Negative-ion polar metabolites of LPS-primed mouse peritoneal macrophages

Mouse peritoneal macrophages were primed with LPS to induce an inflammatory state and were left unexposed to apoptotic cells, as controls in a study of efferocytosis. Metabolites were extracted from dry, sorted cell pellets in cold methanol, acetonitrile and water and analysed by liquid chromatography–mass spectrometry in negative-ion mode, which favours acids and phosphorylated compounds.

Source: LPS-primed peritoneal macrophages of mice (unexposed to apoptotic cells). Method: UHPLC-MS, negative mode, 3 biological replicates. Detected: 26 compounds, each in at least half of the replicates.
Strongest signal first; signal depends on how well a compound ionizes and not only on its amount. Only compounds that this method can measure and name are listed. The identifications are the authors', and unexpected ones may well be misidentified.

name	detected in
Phosphate	3/3
Pyrophosphate	3/3
Glucose	3/3
Citric acid	3/3
Oxaloacetic acid	3/3
Lactic acid	3/3
Phosphoethanolamine	3/3
Itaconic acid	3/3
Glucono-1,5-lactone	3/3
Malic acid	3/3
Glucose 6-phosphate	3/3
Pyruvic acid	3/3
2-Hydroxyglutaric acid or Citramalic acid	3/3
Ascorbic acid	3/3
2-Oxoadipic acid	3/3
Uric acid	3/3
2-Oxoglutaric acid	3/3
Ribose 1-phosphate	3/3
N-Formylkynurenine	3/3
Ribose	3/3
Glycerol 3-phosphate	3/3
cIMP	3/3
N-Acetylneuraminic acid	3/3
ADP	3/3
Glucosamine 1-phosphate	3/3
5-Hydroxyindoleacetic acid	2/3

Inorganic phosphate and pyrophosphate dominate, followed by glucose, lactate and citric acid cycle intermediates such as citrate and malate. Itaconic acid is detected; inflammatory macrophages make it from the citric acid cycle intermediate cis-aconitate through the LPS-induced enzyme ACOD1 (IRG1).